Interaction partners of the FLAG-tagged RP11-433J24.5 microprotein in human cells versus FLAG-only control

Microproteins are small proteins translated from short open reading frames, often in transcripts annotated as long non-coding RNAs. Here a microprotein predicted from the RP11-433J24.5 transcript, found translated in human heart, was expressed with a FLAG tag in cultured human cells. It was pulled down with anti-FLAG beads, and the co-purifying proteins were compared with a FLAG-only control pull-down to find candidate binding partners.

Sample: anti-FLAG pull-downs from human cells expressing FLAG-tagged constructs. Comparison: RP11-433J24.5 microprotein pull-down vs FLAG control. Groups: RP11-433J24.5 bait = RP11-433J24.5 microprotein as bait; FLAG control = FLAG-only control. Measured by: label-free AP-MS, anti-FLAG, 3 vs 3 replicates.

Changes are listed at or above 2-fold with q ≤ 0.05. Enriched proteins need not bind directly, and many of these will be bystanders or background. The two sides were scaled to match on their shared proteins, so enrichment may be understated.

Of 1543 proteins compared, 262 were enriched.

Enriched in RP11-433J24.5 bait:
gene name	name	fold change	q
HSPA5	Endoplasmic reticulum chaperone BiP	60x	1e-09
SERPINH1	Serpin H1	53x	2e-06
HSPA4L	Heat shock 70 kDa protein 4L	47x	1e-07
HAX1	HCLS1-associated protein X-1	26x	3e-07
ERP44	Endoplasmic reticulum resident protein 44	23x	2e-06
SEL1L	Protein sel-1 homolog 1	20x	1e-05
DIPK2A	Divergent protein kinase domain 2A	17x	1e-05
UGGT1	UDP-glucose:glycoprotein glucosyltransferase 1	16x	1e-05
S100A11	Protein S100-A11	14x	2e-06
GANAB	Neutral alpha-glucosidase AB	13x	2e-06
TIMM8B	Mitochondrial import inner membrane translocase subunit Tim8 B	12x	4e-05
UBA52	Ubiquitin-ribosomal protein eL40 fusion protein	12x	4e-05
OS9	Protein OS-9	10x	0.0008
CANX	Calnexin	9.1x	5e-05
MAIP1	m-AAA protease-interacting protein 1, mitochondrial	8.6x	3e-05
DNAJB11	DnaJ homolog subfamily B member 11	8.5x	1e-05
TIMM8A	Mitochondrial import inner membrane translocase subunit Tim8 A	8.4x	4e-05
DNAJA3	DnaJ homolog subfamily A member 3, mitochondrial	7.3x	4e-06
ANXA2/ANXA2P2	Annexin A2	7.2x	2e-05
CLPTM1	Putative lipid scramblase CLPTM1	7x	1e-05
ZRANB2	Zinc finger Ran-binding domain-containing protein 2	6.4x	0.0001
TIMM23/TIMM23B	Mitochondrial import inner membrane translocase subunit Tim23	6.4x	4e-05
DNAJA2	DnaJ homolog subfamily A member 2	6.3x	2e-06
HYOU1	Hypoxia up-regulated protein 1	5.9x	1e-05
APP	Amyloid-beta precursor protein	5.7x	0.0003
RACK1	Small ribosomal subunit protein RACK1	5.3x	0.003
EEF2	Elongation factor 2	5.1x	2e-06
SLC25A12	Electrogenic aspartate/glutamate antiporter SLC25A12, mitochondrial	4.9x	0.001
HSPA1B/HSPA1A	Heat shock 70 kDa protein 1B	4.9x	2e-06
ITGB1	Integrin beta-1	4.9x	0.0001
HSPA8	Heat shock cognate 71 kDa protein	4.8x	3e-06
DSTN	Destrin	4.8x	0.0003
DNAJC7	DnaJ homolog subfamily C member 7	4.6x	0.0007
DNAJA1	DnaJ homolog subfamily A member 1	4.6x	3e-06
DHX37	Probable ATP-dependent RNA helicase DHX37	4.5x	0.0005
SLC25A22	Mitochondrial glutamate carrier 1	4.4x	2e-05
HSPH1	Heat shock protein 105 kDa	4.4x	2e-05
SLC25A11	Mitochondrial 2-oxoglutarate/malate carrier protein	4.3x	7e-05
AIFM1	Apoptosis-inducing factor 1, mitochondrial	4.1x	9e-05
SLC27A4	Long-chain fatty acid transport protein 4	4x	0.0001
IPO4	Importin-4	3.9x	0.009
SLC3A2	Amino acid transporter heavy chain SLC3A2	3.8x	7e-05
SLC25A19	Mitochondrial thiamine pyrophosphate carrier	3.8x	0.01
GLG1	Golgi apparatus protein 1	3.7x	0.002
SLC16A1	Monocarboxylate transporter 1	3.6x	1e-05
HK2	Hexokinase-2	3.6x	0.01
MAGT1	Dolichyl-diphosphooligosaccharide--protein glycosyltransferase subunit MAGT1	3.5x	0.0003
STIP1	Stress-induced-phosphoprotein 1	3.5x	9e-05
AFG3L2	Mitochondrial inner membrane m-AAA protease component AFG3L2	3.4x	0.0005
PDIA4	Protein disulfide-isomerase A4	3.3x	4e-05
ARF4	ADP-ribosylation factor 4	3.3x	0.0004
TMTC3	Protein O-mannosyl-transferase TMTC3	3.3x	0.0003
MOGS	Mannosyl-oligosaccharide glucosidase	3.2x	7e-05
SLC25A6	ADP/ATP translocase 3	3.2x	1e-05
PDE12	2',5'-phosphodiesterase 12	3.2x	0.0006
HACD3	Very-long-chain (3R)-3-hydroxyacyl-CoA dehydratase 3	3.2x	0.0002
SLC25A13	Electrogenic aspartate/glutamate antiporter SLC25A13, mitochondrial	3.2x	0.0001
NCLN	BOS complex subunit NCLN	3.1x	5e-05
SLC25A5	ADP/ATP translocase 2	3x	2e-05
ARL1	ADP-ribosylation factor-like protein 1	3x	0.0006
SUB1	Activated RNA polymerase II transcriptional coactivator p15	2.9x	0.0001
SLC25A1	Tricarboxylate transport protein, mitochondrial	2.9x	2e-05
P4HB	Protein disulfide-isomerase	2.9x	4e-05
RPS20	Small ribosomal subunit protein uS10	2.9x	0.002
SLC25A3	Solute carrier family 25 member 3	2.8x	7e-05
UGT8	2-hydroxyacylsphingosine 1-beta-galactosyltransferase	2.8x	0.009
TMED10	Transmembrane emp24 domain-containing protein 10	2.8x	0.0001
SRPRB	Signal recognition particle receptor subunit beta	2.8x	2e-05
LAMP2	Lysosome-associated membrane glycoprotein 2	2.8x	0.0007
SLC25A10		2.8x	4e-05
CLPB	Mitochondrial disaggregase	2.8x	0.0008
TMX1	Thioredoxin-related transmembrane protein 1	2.7x	0.0002
PDCD2L	Programmed cell death protein 2-like	2.7x	0.004
NOMO2/NOMO3	BOS complex subunit NOMO2	2.7x	4e-05
MGST3	Glutathione S-transferase 3, mitochondrial	2.7x	0.003
EMD	Emerin	2.7x	0.009
TNPO1	Transportin-1	2.7x	0.0002
CHID1	Chitinase domain-containing protein 1	2.7x	0.008
DNAJB6	DnaJ homolog subfamily B member 6	2.6x	0.0003
RMND1	Required for meiotic nuclear division protein 1 homolog	2.6x	0.02
RANBP1	Ran-specific GTPase-activating protein	2.6x	0.03
CEPT1	Choline/ethanolaminephosphotransferase 1	2.6x	0.001
MICOS13	MICOS complex subunit MIC13	2.6x	0.007
HSP90B1	Endoplasmin	2.6x	0.0001
YARS1	Tyrosine--tRNA ligase, cytoplasmic	2.6x	0.001
TMCO1	Calcium load-activated calcium channel	2.6x	0.0005
LRPPRC	Leucine-rich PPR motif-containing protein, mitochondrial	2.5x	0.01
HSD17B12	Very-long-chain 3-oxoacyl-CoA reductase	2.5x	0.0003
SEC61A1	Protein transport protein Sec61 subunit alpha isoform 1	2.5x	0.0001
RPSA	Small ribosomal subunit protein uS2	2.5x	0.002
NKAPD1	Uncharacterized protein NKAPD1	2.5x	0.01
DDX39A	ATP-dependent RNA helicase DDX39A	2.4x	0.008
PDIA3	Protein disulfide-isomerase A3	2.4x	0.0003
MTHFD1	C-1-tetrahydrofolate synthase, cytoplasmic	2.4x	0.007
SND1	Staphylococcal nuclease domain-containing protein 1	2.4x	0.02
FAF2	FAS-associated factor 2	2.4x	0.0003
PTGES3	Prostaglandin E synthase 3	2.4x	0.001
TMED9	Transmembrane emp24 domain-containing protein 9	2.4x	0.0002
TECR	Very-long-chain enoyl-CoA reductase	2.4x	0.0002
TIMM13	Mitochondrial import inner membrane translocase subunit Tim13	2.4x	0.0009
NOC4L	Nucleolar complex protein 4 homolog	2.3x	0.0006
SLC25A4	ADP/ATP translocase 1	2.3x	0.0003
PHGDH	D-3-phosphoglycerate dehydrogenase	2.3x	0.0001
DNAJC11	DnaJ homolog subfamily C member 11	2.3x	0.0007
STT3B	Dolichyl-diphosphooligosaccharide--protein glycosyltransferase subunit STT3B	2.3x	0.0005
PDIA6	Protein disulfide-isomerase A6	2.2x	0.0005
SNRPA	U1 small nuclear ribonucleoprotein A	2.2x	0.01
TMX2	Thioredoxin-related transmembrane protein 2	2.2x	0.01
FARSA	Phenylalanine--tRNA ligase alpha subunit	2.2x	0.01
SNRPF	Small nuclear ribonucleoprotein F	2.2x	0.003
RPS28	Small ribosomal subunit protein eS28	2.1x	0.007
SRSF5	Serine/arginine-rich splicing factor 5	2.1x	0.009
CACTIN	Splicing factor Cactin	2.1x	0.03
MCM2	DNA replication licensing factor MCM2	2.1x	0.01
MLEC	Malectin	2.1x	0.003
AUP1	Lipid droplet-regulating VLDL assembly factor AUP1	2.1x	0.006
HIGD1A	HIG1 domain family member 1A, mitochondrial	2.1x	0.01
FAM3C	Protein FAM3C	2.1x	0.01
TIMM17B	Mitochondrial import inner membrane translocase subunit Tim17-B	2.1x	0.02
DHCR24	Delta(24)-sterol reductase	2.1x	0.009
UBA1	Ubiquitin-like modifier-activating enzyme 1	2x	0.001
PRPS1	Ribose-phosphate pyrophosphokinase 1	2x	0.01
GOLPH3/GOLPH3L	Golgi phosphoprotein 3	2x	0.02
EIF4A1	Eukaryotic initiation factor 4A-I	2x	0.002
GLIPR2	Golgi-associated plant pathogenesis-related protein 1	2x	0.009
PIGS	GPI-anchor transamidase component PIGS	2x	0.02
CPVL	Probable serine carboxypeptidase CPVL	2x	0.01

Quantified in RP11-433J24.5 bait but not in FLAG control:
gene	name	replicates detected
HLA-C	HLA class I histocompatibility antigen, C alpha chain	3/3
CALR	Calreticulin	3/3
HLA-A	HLA class I histocompatibility antigen, A alpha chain	3/3
CNNM3	Metal transporter CNNM3	3/3
STC2	Stanniocalcin-2	3/3
NPC2	NPC intracellular cholesterol transporter 2	3/3
SDF2L1	Stromal cell-derived factor 2-like protein 1	3/3
BPTF	Nucleosome-remodeling factor subunit BPTF	3/3
NPTX1	Neuronal pentraxin-1	3/3
PLOD1	Procollagen-lysine,2-oxoglutarate 5-dioxygenase 1	3/3
TM9SF2	Transmembrane 9 superfamily member 2	3/3
FUCA2	Plasma alpha-L-fucosidase	3/3
RPL5	Large ribosomal subunit protein uL18	3/3
GGH	Gamma-glutamyl hydrolase	3/3
WLS	Protein wntless homolog	3/3
SCPEP1	Retinoid-inducible serine carboxypeptidase	3/3
DNAJC3	DnaJ homolog subfamily C member 3	3/3
FKBP10	Peptidyl-prolyl cis-trans isomerase FKBP10	3/3
PLOD2	Procollagen-lysine,2-oxoglutarate 5-dioxygenase 2	3/3
ATP5IF1	ATPase inhibitor, mitochondrial	3/3
CLGN	Calmegin	3/3
P3H1	Prolyl 3-hydroxylase 1	3/3
TOR1AIP2	Torsin-1A-interacting protein 2	3/3
DNAJC10	DnaJ homolog subfamily C member 10	3/3
RNH1	Ribonuclease inhibitor	3/3
TIMM21	Mitochondrial import inner membrane translocase subunit Tim21	3/3
PRDX4	Peroxiredoxin-4	3/3
P4HA1	Prolyl 4-hydroxylase subunit alpha-1	3/3
SCARB1	Scavenger receptor class B member 1	3/3
IGF2R	Cation-independent mannose-6-phosphate receptor	3/3
NUP210	Nuclear pore membrane glycoprotein 210	3/3
SFXN4	Sideroflexin-4	3/3
ACP1	Low molecular weight phosphotyrosine protein phosphatase	3/3
GLA	Alpha-galactosidase A	3/3
RPL13	Large ribosomal subunit protein eL13	3/3
GPC4	Glypican-4	3/3
UCHL1	Ubiquitin carboxyl-terminal hydrolase isozyme L1	3/3
RNF5	E3 ubiquitin-protein ligase RNF5	3/3
ERLEC1	Endoplasmic reticulum lectin 1	3/3
HLA-DQB1	HLA class II histocompatibility antigen, DQ beta 1 chain	3/3
ERLIN2	Erlin-2	3/3
FAM3A	Protein FAM3A	3/3
TM2D3	TM2 domain-containing protein 3	3/3
COX15	Heme A synthase COX15	3/3
RPS21	Small ribosomal subunit protein eS21	3/3
CHPF2	Chondroitin sulfate glucuronyltransferase	3/3
LMAN2	Vesicular integral-membrane protein VIP36	3/3
PLOD3	Multifunctional procollagen lysine hydroxylase and glycosyltransferase LH3	3/3
RAB18	Ras-related protein Rab-18	3/3
SCRIB	Protein scribble homolog	3/3
ST13/ST13P4/ST13P5	Hsc70-interacting protein	3/3
BANF1	Barrier-to-autointegration factor	3/3
PPT1	Palmitoyl-protein thioesterase 1	3/3
TOMM7	Mitochondrial import receptor subunit TOM7 homolog	3/3
CWC15	Spliceosome-associated protein CWC15 homolog	3/3
ADAMTS1	A disintegrin and metalloproteinase with thrombospondin motifs 1	3/3
RPL15	Large ribosomal subunit protein eL15	3/3
UGGT2	UDP-glucose:glycoprotein glucosyltransferase 2	3/3
GBA1	Lysosomal acid glucosylceramidase	3/3
BUD23	18S rRNA (guanine-N(7))-methyltransferase	3/3
MTCH1	Mitochondrial carrier homolog 1	3/3
GM2A	Ganglioside GM2 activator	3/3
COLGALT1	Procollagen galactosyltransferase 1	3/3
CSNK2A1/CSNK2A3	Casein kinase II subunit alpha	3/3
B4GAT1	Beta-1,4-glucuronyltransferase 1	3/3
ABCB10	ATP-binding cassette sub-family B member 10, mitochondrial	3/3
HLA-B	HLA class I histocompatibility antigen, B alpha chain	3/3
ESYT2	Extended synaptotagmin-2	3/3
PRCP	Lysosomal Pro-X carboxypeptidase	3/3
ELOA	Elongin-A	3/3
APOOL	MICOS complex subunit MIC27	3/3
SNX9	Sorting nexin-9	3/3
FHL1	Four and a half LIM domains protein 1	3/3
PCNA	Proliferating cell nuclear antigen	3/3
UBAC2	Ubiquitin-associated domain-containing protein 2	3/3
MICOS10	MICOS complex subunit MIC10	3/3
NXPH4	Neurexophilin-4	3/3
APMAP	Adipocyte plasma membrane-associated protein	3/3
ICMT	Protein-S-isoprenylcysteine O-methyltransferase	3/3
LIN7C	Protein lin-7 homolog C	3/3
QSOX2	Sulfhydryl oxidase 2	3/3
TMX3	Protein disulfide-isomerase TMX3	3/3
PYCR1	Pyrroline-5-carboxylate reductase 1, mitochondrial	3/3
ADPGK	ADP-dependent glucokinase	3/3
NCSTN	Nicastrin	3/3
POGLUT3	Protein O-glucosyltransferase 3	3/3
PVR	Poliovirus receptor	3/3
ATP6AP1	V-type proton ATPase subunit S1	3/3
B2M	Beta-2-microglobulin	3/3
ALG1	Chitobiosyldiphosphodolichol beta-mannosyltransferase	3/3
RNPS1	RNA-binding protein with serine-rich domain 1	3/3
CTSD	Cathepsin D	3/3
TPP1	Tripeptidyl-peptidase 1	3/3
GPX8	Probable glutathione peroxidase 8	3/3
EIF4EBP1	Eukaryotic translation initiation factor 4E-binding protein 1	3/3
ADAM15	Disintegrin and metalloproteinase domain-containing protein 15	3/3
SLC2A1	Solute carrier family 2, facilitated glucose transporter member 1	3/3
IDH3A	Isocitrate dehydrogenase [NAD] subunit alpha, mitochondrial	3/3
PLD3	5'-3' exonuclease PLD3	3/3
WDR6	tRNA (34-2'-O)-methyltransferase regulator WDR6	3/3
FASTKD5	FAST kinase domain-containing protein 5, mitochondrial	3/3
EXT2	Exostosin-2	3/3
ECE1	Endothelin-converting enzyme 1	3/3
RBM4/RBM4B	RNA-binding protein 4	3/3
COCH	Cochlin	3/3
ERGIC2	Endoplasmic reticulum-Golgi intermediate compartment protein 2	3/3
GUSB	Beta-glucuronidase	3/3
IDH2	Isocitrate dehydrogenase [NADP], mitochondrial	3/3
FAM136A	Protein FAM136A	3/3
GART	Trifunctional purine biosynthetic protein adenosine-3	3/3
PTP4A1	Protein tyrosine phosphatase type IVA 1	3/3
NDUFV3	NADH dehydrogenase [ubiquinone] flavoprotein 3, mitochondrial	3/3
POGLUT2	Protein O-glucosyltransferase 2	3/3
CSTF2/CSTF2T	Cleavage stimulation factor subunit 2	3/3
UMPS	Uridine 5'-monophosphate synthase	3/3
ERO1A	ERO1-like protein alpha	3/3
NEMP1	Nuclear envelope integral membrane protein 1	3/3
STRAP	Serine-threonine kinase receptor-associated protein	3/3
DHFR/DHFR2	Dihydrofolate reductase	3/3
PFKP	ATP-dependent 6-phosphofructokinase, platelet type	3/3
PTMA	Prothymosin alpha	3/3
TIMM29	Mitochondrial import inner membrane translocase subunit Tim29	3/3
HSD17B11	Estradiol 17-beta-dehydrogenase 11	3/3
CRTAP	Cartilage-associated protein	3/3
IGF1R	Insulin-like growth factor 1 receptor	3/3
GCDH	Glutaryl-CoA dehydrogenase, mitochondrial	3/3
PIGK	GPI-anchor transamidase	3/3
SRM	Spermidine synthase	3/3
RAP2C	Ras-related protein Rap-2c	3/3
DIABLO	Diablo IAP-binding mitochondrial protein	3/3
HERPUD1	Homocysteine-responsive endoplasmic reticulum-resident ubiquitin-like domain member 1 protein	3/3
RDH13	Retinol dehydrogenase 13	3/3
CHRNA5	Neuronal acetylcholine receptor subunit alpha-5	3/3
DIPK1B	Divergent protein kinase domain 1B	3/3
SFXN2	Sideroflexin-2	3/3

Enriched partners are dominated by endoplasmic reticulum lumen chaperones and glycoprotein quality-control factors, including BiP (HSPA5), calnexin, calreticulin, UGGT1, SEL1L, OS9, ERP44 and HYOU1, together with secretory-pathway clients such as HLA class I chains. This is compatible with the microprotein entering or residing in the ER, but an overexpressed tagged small protein can also be captured by folding machinery, and pull-downs of other tagged microproteins showed part of the same enrichment, so the ER association is not specific to this bait. Several mitochondrial import components (TIMM8A, TIMM8B, TIMM23) are also enriched.